PFAS (phosphoribosylformylglycinamidine synthase), Sus scrofa

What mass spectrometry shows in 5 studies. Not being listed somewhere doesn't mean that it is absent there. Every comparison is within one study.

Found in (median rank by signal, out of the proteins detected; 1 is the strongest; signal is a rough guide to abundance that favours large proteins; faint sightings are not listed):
- granulosa cells — rank 690 of 4300 (1 study)
- pancreas — rank 2100 of 6900 (1 study)
- pituitary gland — rank 2400 of 6400 (1 study)
- right ventricle — rank 2600 of 5000 (1 study)
- left ventricle — rank 2700 of 5000 (1 study)
- left atrium — rank 2800 of 5200 (1 study)
- right atrium — rank 2800 of 5200 (1 study)
- pancreatic ductal organoids — rank 3800 of 8300 (1 study)